**Protein content of Saccharomyces cerevisiae whole-cell extracts grown at 21 °C (1 to 238 of 1430)**

Budding yeast cells were cultured at 21 °C, broken open by grinding under liquid nitrogen, and their total protein was digested with trypsin. The peptides were analysed by multidimensional protein identification technology (MudPIT), which separates peptides on two successive chromatography phases before tandem mass spectrometry. The culture was part of a study comparing growth at a cool and a warm temperature and surveying post-translational modifications across the proteome.

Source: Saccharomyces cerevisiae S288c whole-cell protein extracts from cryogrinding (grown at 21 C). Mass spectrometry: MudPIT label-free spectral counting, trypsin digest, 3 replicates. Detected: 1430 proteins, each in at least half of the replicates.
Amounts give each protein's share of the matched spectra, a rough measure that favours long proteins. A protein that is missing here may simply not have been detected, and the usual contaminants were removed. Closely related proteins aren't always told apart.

symbol	name	amount (%)	found in
ENO2	Enolase 2	5.9	3/3
TDH3	Glyceraldehyde-3-phosphate dehydrogenase 3	4.7	3/3
PGK1	Phosphoglycerate kinase	2.7	3/3
SSA2	Heat shock protein SSA2	2.2	3/3
SSB1	Ribosome-associated molecular chaperone SSB1	2	3/3
PDC1	Pyruvate decarboxylase isozyme 1	1.7	3/3
TDH2	Glyceraldehyde-3-phosphate dehydrogenase 2	1.7	3/3
FBA1	Fructose-bisphosphate aldolase	1.5	3/3
CDC19	Pyruvate kinase 1	1.5	3/3
ADH1	Alcohol dehydrogenase 1	1.5	3/3
EFT1	Elongation factor 2	1.3	3/3
RPP2A	Large ribosomal subunit protein P2A	1.3	3/3
TPI1	Triosephosphate isomerase	1.2	3/3
TEF1	Elongation factor 1-alpha	1.2	3/3
GPP1	Glycerol-1-phosphate phosphohydrolase 1	1	3/3
HSC82	ATP-dependent molecular chaperone HSC82	0.98	3/3
GPM1	Phosphoglycerate mutase 1	0.82	3/3
YEF3	Elongation factor 3A	0.74	3/3
EFB1	Elongation factor 1-beta	0.6	3/3
RPS5	Small ribosomal subunit protein uS7	0.59	3/3
PGI1	Glucose-6-phosphate isomerase	0.59	3/3
SSE1	Heat shock protein homolog SSE1	0.58	3/3
SSZ1	Ribosome-associated complex subunit SSZ1	0.56	3/3
HXK2	Hexokinase-2	0.52	3/3
RPS19B/RPS19A	Small ribosomal subunit protein eS19B	0.5	3/3
RPL12A	Large ribosomal subunit protein uL11A	0.45	3/3
IPP1	Inorganic pyrophosphatase	0.42	3/3
EGD1	Nascent polypeptide-associated complex subunit beta-1	0.41	3/3
ALD6	Magnesium-activated aldehyde dehydrogenase, cytosolic	0.41	3/3
SSC1	Import motor subunit, mitochondrial	0.4	3/3
ILV5	Ketol-acid reductoisomerase, mitochondrial	0.4	3/3
FAS2	Fatty acid synthase subunit alpha	0.39	3/3
RPL5	Large ribosomal subunit protein uL18	0.39	3/3
TEF4	Elongation factor 1-gamma 2	0.39	3/3
FAS1	Fatty acid synthase subunit beta	0.38	3/3
OYE2	NADPH dehydrogenase 2	0.37	3/3
ASC1	Small ribosomal subunit protein RACK1	0.37	3/3
RPS12	Small ribosomal subunit protein eS12	0.37	3/3
PAB1	Polyadenylate-binding protein, cytoplasmic and nuclear	0.33	3/3
PMA1	Plasma membrane ATPase 1	0.33	3/3
TKL1	Transketolase 1	0.33	3/3
RNR4	Ribonucleoside-diphosphate reductase small chain 2	0.32	3/3
GND1	6-phosphogluconate dehydrogenase, decarboxylating 1	0.32	3/3
ADK1	Adenylate kinase	0.32	3/3
ATP2	ATP synthase subunit beta, mitochondrial	0.31	3/3
ACT1	Actin	0.31	3/3
RPS7A	Small ribosomal subunit protein eS7A	0.31	3/3
RPS28B/RPS28A	Small ribosomal subunit protein eS28B	0.31	3/3
VMA1	V-type proton ATPase catalytic subunit A	0.3	3/3
NSR1	Nuclear localization sequence-binding protein	0.3	3/3
HYP2	Eukaryotic translation initiation factor 5A-1	0.3	3/3
PSA1	Mannose-1-phosphate guanyltransferase	0.29	3/3
RPS15	Small ribosomal subunit protein uS19	0.29	3/3
KAP123	Importin subunit beta-4	0.28	3/3
RPL8B	Large ribosomal subunit protein eL8B	0.28	3/3
ENO1	Enolase 1	0.27	3/3
ILS1	Isoleucine--tRNA ligase, cytoplasmic	0.27	3/3
RPS6A	Small ribosomal subunit protein eS6A	0.27	3/3
GAS1	1,3-beta-glucanosyltransferase GAS1	0.27	3/3
CDC60	Leucine--tRNA ligase, cytoplasmic	0.26	3/3
RPL4A	Large ribosomal subunit protein uL4A	0.26	3/3
RPP1A	Large ribosomal subunit protein P1A	0.26	3/3
TDH1	Glyceraldehyde-3-phosphate dehydrogenase 1	0.26	3/3
RPS3	Small ribosomal subunit protein uS3	0.25	3/3
UBA1	Ubiquitin-activating enzyme E1 1	0.25	3/3
CYS4	Cystathionine beta-synthase	0.25	3/3
TSA1	Peroxiredoxin TSA1	0.25	3/3
VMA10	V-type proton ATPase subunit G	0.25	3/3
SCP160	Protein SCP160	0.25	3/3
CDC48	Cell division control protein 48	0.24	3/3
VMA2	V-type proton ATPase subunit B	0.24	3/3
NOP58	Nucleolar protein 58	0.24	3/3
BFR1	Nuclear segregation protein BFR1	0.24	3/3
GUS1	Glutamate--tRNA ligase, cytoplasmic	0.23	3/3
TIF1	ATP-dependent RNA helicase eIF4A	0.23	3/3
FPR1	FK506-binding protein 1	0.23	3/3
GRS1	Glycine--tRNA ligase 1, mitochondrial	0.23	3/3
VAS1	Valine--tRNA ligase, mitochondrial	0.23	3/3
TAL1	Transaldolase	0.22	3/3
ADE13	Adenylosuccinate lyase	0.22	3/3
RPP0	Large ribosomal subunit protein uL10	0.22	3/3
RPL1A	Large ribosomal subunit protein uL1A	0.22	3/3
RPL7A	Large ribosomal subunit protein uL30A	0.22	3/3
ZUO1	Zuotin	0.22	3/3
HSP60	Heat shock protein 60, mitochondrial	0.21	3/3
SES1	Serine--tRNA ligase, cytoplasmic	0.21	3/3
PFK1	ATP-dependent 6-phosphofructokinase subunit alpha	0.21	3/3
RPS4A	Small ribosomal subunit protein eS4A	0.2	3/3
HOM6	Homoserine dehydrogenase	0.2	3/3
RPL8A	Large ribosomal subunit protein eL8A	0.19	3/3
RPS21B	Small ribosomal subunit protein eS21B	0.19	3/3
RPS1B	Small ribosomal subunit protein eS1B	0.19	3/3
CPR1	Peptidyl-prolyl cis-trans isomerase	0.19	3/3
URA2	Multifunctional protein URA2	0.19	3/3
RPS10A	Small ribosomal subunit protein eS10A	0.19	3/3
GUA1	GMP synthase [glutamine-hydrolyzing]	0.19	3/3
THR4	Threonine synthase	0.18	3/3
HXK1	Hexokinase-1	0.17	3/3
SAM1	S-adenosylmethionine synthase 1	0.17	3/3
RPL2A	Large ribosomal subunit protein uL2A	0.17	3/3
VMA4	V-type proton ATPase subunit E	0.17	3/3
RPL3	Large ribosomal subunit protein uL3	0.17	3/3
NPL3	Serine/arginine (SR)-type shuttling mRNA binding protein NPL3	0.16	3/3
CYS3	Cystathionine gamma-lyase	0.16	3/3
ACO1	Aconitate hydratase, mitochondrial	0.16	3/3
YHB1	Flavohemoprotein	0.16	3/3
TY1B-ER1/TY1B-PR1	Transposon Ty1-ER1 Gag-Pol polyprotein	0.16	2/3
ATP1	ATP synthase subunit alpha, mitochondrial	0.16	3/3
PFK2	ATP-dependent 6-phosphofructokinase subunit beta	0.16	3/3
KAR2	Endoplasmic reticulum chaperone BiP	0.16	3/3
SUB2	ATP-dependent RNA helicase SUB2	0.16	3/3
DUG1	Cys-Gly metallodipeptidase DUG1	0.15	3/3
STM1	Suppressor protein STM1	0.15	3/3
RPL10	Large ribosomal subunit protein uL16	0.15	3/3
TYS1	Tyrosine--tRNA ligase, cytoplasmic	0.15	3/3
ALA1	Alanine--tRNA ligase, mitochondrial	0.15	3/3
ACC1	Acetyl-CoA carboxylase	0.15	3/3
ADE57	Bifunctional purine biosynthetic protein ADE5,7	0.15	3/3
SAH1	Adenosylhomocysteinase	0.15	3/3
RPL30	Large ribosomal subunit protein eL30	0.15	3/3
OLA1	Obg-like ATPase 1	0.15	3/3
RPP2B	Large ribosomal subunit protein P2B	0.15	3/3
APE3	Aminopeptidase Y	0.15	3/3
PDI1	Protein disulfide-isomerase	0.14	3/3
RPS16A	Small ribosomal subunit protein uS9A	0.14	3/3
MES1	Methionine--tRNA ligase, cytoplasmic	0.14	3/3
LIA1	Deoxyhypusine hydroxylase	0.14	3/3
NEW1	[NU+] prion formation protein 1	0.14	3/3
RPL19A	Large ribosomal subunit protein eL19A	0.14	3/3
ILV3	Dihydroxy-acid dehydratase, mitochondrial	0.14	3/3
TOM70	Mitochondrial import receptor subunit TOM70	0.14	3/3
URA1	Dihydroorotate dehydrogenase (fumarate)	0.14	3/3
MET6	5-methyltetrahydropteroyltriglutamate--homocysteine methyltransferase	0.14	3/3
RPL35A	Large ribosomal subunit protein uL29A	0.13	3/3
RPS24B	Small ribosomal subunit protein eS24B	0.13	3/3
RPL25	Large ribosomal subunit protein uL23	0.13	3/3
HTB1	Histone H2B.1	0.13	2/3
ARF1	ADP-ribosylation factor 1	0.13	3/3
TRP5	Tryptophan synthase	0.13	3/3
STI1	Heat shock protein STI1	0.13	3/3
ADE17	Bifunctional purine biosynthesis protein ADE17	0.13	3/3
ARC1	tRNA-aminoacylation cofactor ARC1	0.13	3/3
NP_010628.3	arginine--tRNA ligase	0.13	3/3
CHC1	Clathrin heavy chain	0.12	3/3
TMA19	Translationally-controlled tumor protein homolog	0.12	3/3
RPS2	Small ribosomal subunit protein uS5	0.12	3/3
RPG1	Eukaryotic translation initiation factor 3 subunit A	0.12	3/3
PET9	ADP,ATP carrier protein 2	0.12	3/3
ADO1	Adenosine kinase	0.12	3/3
NOP56	Nucleolar protein 56	0.12	3/3
CLU1	Clustered mitochondria protein 1	0.12	3/3
PMI40	Mannose-6-phosphate isomerase	0.12	3/3
THS1	Threonine--tRNA ligase, cytoplasmic	0.12	3/3
ERG20	Farnesyl pyrophosphate synthase	0.12	3/3
SAR1	Small COPII coat GTPase SAR1	0.12	3/3
DED1	ATP-dependent RNA helicase DED1	0.12	3/3
URA7	CTP synthase 1	0.12	3/3
HTA2/HTA1	Histone H2A.2	0.12	3/3
GCN1	eIF-2-alpha kinase activator GCN1	0.12	3/3
SHM2	Serine hydroxymethyltransferase, cytosolic	0.11	3/3
RPL4B	Large ribosomal subunit protein uL4B	0.11	3/3
ARO8	Aromatic/aminoadipate aminotransferase 1	0.11	3/3
ASN2	Asparagine synthetase [glutamine-hydrolyzing] 2	0.11	3/3
RRP5	rRNA biogenesis protein RRP5	0.11	3/3
RPS17B/RPS17A	Small ribosomal subunit protein eS17B	0.11	3/3
RPL9A	Large ribosomal subunit protein uL6A	0.11	3/3
SRO9	RNA-binding protein SRO9	0.11	3/3
LEU1	3-isopropylmalate dehydratase	0.11	3/3
YNL208W	Uncharacterized protein YNL208W	0.11	3/3
VMA5	V-type proton ATPase subunit C	0.11	3/3
KRS1	Lysine--tRNA ligase, cytoplasmic	0.11	3/3
FRD1	Fumarate reductase 1	0.11	3/3
ASN1	Asparagine synthetase [glutamine-hydrolyzing] 1	0.11	3/3
RPL14A	Large ribosomal subunit protein eL14A	0.11	2/3
RPL38	Large ribosomal subunit protein eL38	0.1	3/3
TPM1	Tropomyosin-1	0.1	3/3
RPL13A	Large ribosomal subunit protein eL13A	0.1	2/3
YHR020W	Putative proline--tRNA ligase YHR020W	0.1	3/3
ARO2	Chorismate synthase ARO2	0.1	3/3
RPS8B	Small ribosomal subunit protein eS8B	0.1	3/3
ERG13	Hydroxymethylglutaryl-CoA synthase	0.1	3/3
YDJ1	Mitochondrial protein import protein MAS5	0.1	3/3
ERG10	Acetyl-CoA acetyltransferase	0.1	3/3
AHP1	Peroxiredoxin AHP1	0.099	3/3
RPS21A	Small ribosomal subunit protein eS21A	0.098	3/3
TRR1	Thioredoxin reductase 1	0.097	3/3
RPL26B	Large ribosomal subunit protein uL24B	0.097	3/3
POR1	Non-selective voltage-gated ion channel 1	0.096	3/3
DPS1	Aspartate--tRNA ligase, cytoplasmic	0.096	3/3
TIF3	Eukaryotic translation initiation factor 4B	0.096	3/3
GLN4	Glutamine--tRNA ligase	0.095	3/3
HHF1	Histone H4	0.095	3/3
RPS22A/RPS22B	Small ribosomal subunit protein uS8A	0.093	3/3
TCP1	T-complex protein 1 subunit alpha	0.093	3/3
SGT2	Small glutamine-rich tetratricopeptide repeat-containing protein 2	0.091	3/3
RPS0A	Small ribosomal subunit protein uS2A	0.091	3/3
NP_013953.1	oxidoreductase	0.091	3/3
FKS1	1,3-beta-glucan synthase component FKS1	0.09	3/3
RPL20B	Large ribosomal subunit protein eL20B	0.09	3/3
RPS20	Small ribosomal subunit protein uS10	0.089	3/3
SBP1	Single-stranded nucleic acid-binding protein	0.089	3/3
VPS1	Vacuolar protein sorting-associated protein 1	0.089	3/3
RPL31A	Large ribosomal subunit protein eL31A	0.088	3/3
ABP1	Actin-binding protein	0.087	3/3
NTF2	Nuclear transport factor 2	0.087	3/3
ARO4	Phospho-2-dehydro-3-deoxyheptonate aldolase, tyrosine-inhibited	0.087	3/3
RPL32	Large ribosomal subunit protein eL32	0.087	3/3
NIP1	Eukaryotic translation initiation factor 3 subunit C	0.086	3/3
ADE6	Phosphoribosylformylglycinamidine synthase	0.085	3/3
TIF34	Eukaryotic translation initiation factor 3 subunit I	0.084	3/3
SSA1	Heat shock protein SSA1	0.084	3/3
ACS2	Acetyl-coenzyme A synthetase 2	0.083	3/3
RPL17B	Large ribosomal subunit protein uL22B	0.083	3/3
EGD2	Nascent polypeptide-associated complex subunit alpha	0.082	3/3
ABF2	ARS-binding factor 2, mitochondrial	0.082	3/3
YRB1	Ran-specific GTPase-activating protein 1	0.082	3/3
RRP1	Ribosomal RNA-processing protein 1	0.08	3/3
SUI2	Eukaryotic translation initiation factor 2 subunit alpha	0.08	3/3
HSP104	Heat shock protein 104	0.08	3/3
FRS2	Phenylalanine--tRNA ligase alpha subunit	0.08	3/3
YDL124W	NADPH-dependent alpha-keto amide reductase	0.079	3/3
RPL18A	Large ribosomal subunit protein eL18A	0.079	3/3
TIF4631	Eukaryotic initiation factor 4F subunit p150	0.079	3/3
SNU13	13 kDa ribonucleoprotein-associated protein	0.078	3/3
RPS9B/RPS9A	Small ribosomal subunit protein uS4B	0.078	3/3
CCT2	T-complex protein 1 subunit beta	0.077	3/3
IMD3	Inosine-5'-monophosphate dehydrogenase 3	0.077	3/3
RPS18B	Small ribosomal subunit protein uS13B	0.077	3/3
BAT1	Branched-chain-amino-acid aminotransferase, mitochondrial	0.076	3/3
GVP36	Protein GVP36	0.076	3/3
UGP1	UTP--glucose-1-phosphate uridylyltransferase	0.075	3/3
GUK1	Guanylate kinase	0.074	3/3
PRT1	Eukaryotic translation initiation factor 3 subunit B	0.074	3/3
GLK1	Glucokinase-1	0.074	3/3
MRH1	Protein MRH1	0.073	3/3
BMH2	Protein BMH2	0.073	3/3
MAE1	NAD-dependent malic enzyme, mitochondrial	0.072	3/3
GDH1	NADP-specific glutamate dehydrogenase 1	0.072	3/3

Glycolytic and fermentative enzymes lead the list, with enolase 2, glyceraldehyde-3-phosphate dehydrogenase 3, phosphoglycerate kinase, pyruvate decarboxylase 1 and alcohol dehydrogenase 1 among the most abundant. This is the expected profile of yeast fermenting glucose. Cytosolic Hsp70 chaperones (SSA2, the ribosome-associated SSB1), translation elongation factors and ribosomal proteins follow closely.